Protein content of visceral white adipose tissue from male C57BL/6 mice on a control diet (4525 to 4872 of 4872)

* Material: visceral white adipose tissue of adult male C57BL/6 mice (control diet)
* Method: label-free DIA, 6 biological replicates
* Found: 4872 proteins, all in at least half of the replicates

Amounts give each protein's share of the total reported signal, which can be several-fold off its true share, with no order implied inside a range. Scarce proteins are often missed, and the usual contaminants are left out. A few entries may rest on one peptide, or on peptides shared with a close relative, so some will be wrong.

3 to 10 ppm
* Acot4
* Adam24
* Ahsa2
* Akap1
* Akap9
* Aldh8a1
* Anapc5
* Ankib1
* Ap4s1
* Arhgef10l
* Atp6v0c
* Avl9
* Bid
* Bltp2
* Bltp3b
* Braf
* Bri3
* Bri3bp
* Brox
* Ccdc25
* Cd48
* Cep55
* Cgnl1
* Chlsn
* Chmp7
* Cln3
* Cnot10
* Cntfr
* Cpne8
* Crot
* Cryab
* Ctu2
* Ddrgk1
* Dennd1a
* Dennd1b
* Dhx36
* Dip2b
* Dis3
* Dmxl1
* Dock5
* Ear1
* Eef1akmt1
* Eif1b
* Eloa
* Elp5
* Fcgr1
* Fcgr3
* Fhip1b
* Flrt2
* Gigyf2
* Gorasp1
* Gripap1
* Gxylt1
* Hdac3
* Heatr5a
* Heatr5b
* Heatr6
* Hgh1
* Hmgb3
* Hmox1
* Hps3
* Hps5
* Hspb6
* Ifit2
* Ifrd1
* Ints3
* Ints5
* Ints7
* Irak1
* Itch
* Itgb3
* Kxd1
* Lias
* Lrrc14
* Lrrfip1
* Lyst
* Maea
* Map3k3
* Mcm3
* Mcm6
* Meak7
* Mfsd5
* Mlst8
* Mrpl55
* Mrps5
* Msmo1
* Mst1
* Mthfr
* Myct1
* Myl1
* Myl3
* Ncf4
* Nelfe
* Nhp2
* Nudt16l1
* Nup210
* Otulin
* Ig kappa chain V-II region 7S34.1 (P01630)
* Ig kappa chain V-II region 17S29.1 (P03976)
* Pbxip1
* Pcif1
* Pde3a
* Pdxp
* Pid1
* Pigl
* Pip4k2a
* Pkdcc
* Pld2
* Plekha1
* Plekhm2
* Polr1c
* Ppm1m
* Ppp4r2
* Procr
* Prxl2c
* Psme4
* Psmg3
* Uncharacterized protein C1orf198 homolog (Q8C3W1)
* UPF0235 protein C15orf40 homolog (Q9CRC3)
* Protein Njmu-R1 (Q9CYI0)
* UPF0449 protein C19orf25 homolog (Q9D7E4)
* Rab27a
* Rab2b
* Rab3il1
* Ralbp1
* Rbsn
* Rbx1
* Reep1
* Ric1
* Ripk3
* Rnase6
* Rnf114
* Rnf31
* Rpa1
* Rpa2
* Rprd1b
* Rrm2b
* Rsl1d1
* Sart1
* Scamp1
* Scrn1
* Sdf2l1
* Sds
* Sec22a
* Selenon
* Sh3bp5l
* Sirt5
* Slc16a10
* Slc25a42
* Slc5a6
* Slc7a6
* Slc9a9
* Smad3
* Smdt1
* Ssu72
* Stk11ip
* Sumf1
* Taf10
* Tbc1d8b
* Tbxas1
* Tgfbr3
* Thoc2
* Timm8b
* Tomm5
* Tprkb
* Trmu
* Trpm7
* Ttc39b
* Ttl
* Tysnd1
* Ubr5
* Uqcc1
* Urgcp
* Usp25
* Vav2
* Vav3
* Vbp1
* Vma22
* Wdr33
* Wdr41
* Wdr48
* Zbtb20
* Zbtb8os
* Zc3h18
* Zfyve1
* Zfyve26
* Zzef1

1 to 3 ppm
* Abcb7
* Adss1
* Akap10
* Ankrd28
* Arhgap12
* Arhgap45
* Arih2
* Armh3
* Ascc1
* Ascc2
* Atg12
* Atrx
* Bnip3l
* Bod1l
* Casp12
* Ccdc91
* Ccndbp1
* Cdh11
* Cfap20
* Cfap36
* Chil3
* Chmp6
* Chst12
* Ciao3
* Cmtm7
* Cradd
* Crnkl1
* Cttnbp2nl
* Cux1
* Dbr1
* Dcaf5
* Dmac1
* Dmpk
* Dnaaf9
* Dnaja4
* Dnajb12
* Eif2ak2
* Ep300
* Exosc10
* Extl3
* F5
* Fadd
* Fbp2
* Fcer1g
* Fstl1
* Fundc1
* Gatad2b
* Gca
* Gemin6
* Gipc1
* Glmn
* Gprin3
* Grm1
* Gtf2f1
* Hck
* Helb
* Hexim1
* Ifit1
* Irak3
* Irf2bp1
* Itgal
* Itsn2
* Kpna2
* Lage3
* Larp4
* Larp4b
* Loxl2
* Lsm14a
* Ltbp1
* Magi3
* Maip1
* Mettl9
* Mipep
* Mmp2
* Mrpl15
* Mrps15
* Mrps18c
* Mrps35
* Mtmr14
* Mtrr
* Myo1g
* Nadsyn1
* Nat10
* Orm2
* Osmr
* Padi2
* Padi4
* Pam16
* Paqr7
* Pard3
* Parp10
* Pawr
* Pdk4
* Pdzrn3
* Pi4kb
* Plekhg5
* Pomgnt2
* Ppig
* Prkab2
* Prkce
* Prr5
* Prrc2b
* Ptprd
* Pxk
* Qrich1
* Rasgrp2
* Rbm15
* Rchy1
* Rgs10
* Rnf121
* Rnf40
* Rpap3
* Rpl32
* Rrad
* Rrm1
* Sec11c
* Slc15a4
* Slc28a2
* Slc33a1
* Slc6a6
* Smarcd2
* Snrpf
* Srp14
* Stard3
* Stk3
* Stk4
* Tbca
* Tbl1xr1
* Tex10
* Tgoln1/Tgoln2
* Thbs3
* Themis2
* Thg1l
* Tia1
* Tie1
* Tmem223
* Tmem259
* Trmt5
* Tsc2
* Ttf2
* Uaca
* Ube2v1
* Vmp1
* Wdfy2
* Zer1

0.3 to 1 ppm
* Brix1
* Dok2
* Ehbp1
* Eif1a
* Glcci1
* Irf2bp2
* Mif4gd
* Mtss2
* Ovca2
* Plcl1
* Poglut2
* Pwp1
* Rbm26
* Rbm28
* Rnf5
* Tmem164